Yersinia pestis fkpA (Peptidylprolyl isomerase)

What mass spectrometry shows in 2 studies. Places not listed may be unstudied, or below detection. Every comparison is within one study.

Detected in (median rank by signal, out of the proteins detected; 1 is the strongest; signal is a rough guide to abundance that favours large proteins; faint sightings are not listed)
flea proventriculus (Yersinia pestis with Xenopsylla cheopis)  rank 150 of 1300 (1 study)
cultured cells  rank 1000 of 1600 (1 study)

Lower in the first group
Yersinia pestis KIM10+ grown in LB broth at 37 °C to mid-exponential phase; hdfR deletion vs wild type, grown at 37 °C: 1.7-fold (n=5)